# OBAP1B Oil body-associated protein 1B in Arabidopsis thaliana

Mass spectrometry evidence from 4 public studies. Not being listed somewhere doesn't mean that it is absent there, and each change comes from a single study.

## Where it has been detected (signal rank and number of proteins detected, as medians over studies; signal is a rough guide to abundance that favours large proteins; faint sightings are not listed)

• dry seed — no. 680 of 2800 (1 study)
• seed — no. 2100 of 7800 (1 study)

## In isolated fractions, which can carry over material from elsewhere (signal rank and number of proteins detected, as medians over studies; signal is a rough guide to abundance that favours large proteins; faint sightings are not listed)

• seed, monosomes — no. 1300 of 5900 (1 study)
• seed, polysomes — no. 1400 of 6400 (1 study)

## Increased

• Cvi-0 vs Col-0, imbibed seeds, monosomal fraction, in seeds of Arabidopsis thaliana accession Cvi-0 vs seeds of Arabidopsis thaliana accession Col-0: 9.3-fold (n=3)
• Cvi-0 vs Col-0, imbibed seeds, polysomal fraction, in seeds of Arabidopsis thaliana accession Cvi-0 vs seeds of Arabidopsis thaliana accession Col-0: 5-fold (n=3)

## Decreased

• imbibed (48 h) vs after-ripened seeds, monosomal fraction, in seeds of Arabidopsis thaliana accession Col-0: 3-fold (n=3)
• 24 h white light vs 0 h (etiolated), in whole seedlings of Arabidopsis thaliana Col-0 grown 3 days in the dark: 4.8-fold (n=3)
• 48 h white light vs 0 h (etiolated), in whole seedlings of Arabidopsis thaliana Col-0 grown 3 days in the dark: 9.9-fold (n=3)
• 72 h white light vs 0 h (etiolated), in whole seedlings of Arabidopsis thaliana Col-0 grown 3 days in the dark: 42-fold (n=3)
• 96 h white light vs 0 h (etiolated), in whole seedlings of Arabidopsis thaliana Col-0 grown 3 days in the dark: 47-fold (n=3)